Title: Tb927.9.13920, kinetoplastid membrane protein 11-1 in Trypanosoma brucei

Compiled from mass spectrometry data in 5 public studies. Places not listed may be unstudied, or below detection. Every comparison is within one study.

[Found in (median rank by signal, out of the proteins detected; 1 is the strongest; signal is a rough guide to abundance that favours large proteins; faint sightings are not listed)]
bloodstream form	#16 of 3900 (1 study)
cultured cells	#41 of 3600 (3 studies, 8 to 190)

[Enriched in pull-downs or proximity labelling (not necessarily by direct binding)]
TbVPS23 pull-down vs untagged control pull-down — anti-GFP pull-downs from cryomilled Trypanosoma brucei cells — 8.4x (n=2)